== At2g35800 (EF-hand domain-containing protein), Arabidopsis thaliana ==

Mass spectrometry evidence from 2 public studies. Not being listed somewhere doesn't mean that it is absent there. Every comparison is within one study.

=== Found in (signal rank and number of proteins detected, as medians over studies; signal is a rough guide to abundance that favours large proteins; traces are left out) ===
  whole plant	no. 2900 of 4600 (1 study)

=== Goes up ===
  24 h white light vs 0 h (etiolated), in whole seedlings of Arabidopsis thaliana Col-0 grown 3 days in the dark: 4.3x (n=3)
  72 h white light vs 0 h (etiolated), in whole seedlings of Arabidopsis thaliana Col-0 grown 3 days in the dark: 13x (n=3)
  96 h white light vs 0 h (etiolated), in whole seedlings of Arabidopsis thaliana Col-0 grown 3 days in the dark: 11x (n=3)